Mus musculus Ppp1r17 (Protein phosphatase 1 regulatory subunit 17)

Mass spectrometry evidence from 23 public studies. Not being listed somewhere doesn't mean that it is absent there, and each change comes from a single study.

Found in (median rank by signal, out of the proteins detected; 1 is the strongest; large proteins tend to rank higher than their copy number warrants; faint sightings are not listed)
- cerebellum	no. 1600 of 5500 (9 studies, middle half 1300 to 2300)
- neural progenitor cells	no. 2200 of 6300 (1 study)
- neuroblastoma tumor	no. 3100 of 8200 (2 studies, 1200 to 5000)
- Purkinje cells	no. 1800 of 2600 (1 study)
- brain	no. 3000 of 5000 (7 studies, 1600 to 5700)
- retina	no. 3700 of 6100 (2 studies, 2700 to 4600)

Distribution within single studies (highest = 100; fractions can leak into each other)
- cerebellum 100
- cerebellum 100, tectum 5

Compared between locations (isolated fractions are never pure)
- Mus musculus synaptic membranes | cerebellum vs hippocampus, males | quantified only in cerebellum male (n=4)
- Mus musculus | cerebellum vs frontal cortex | 11-fold higher (n=8)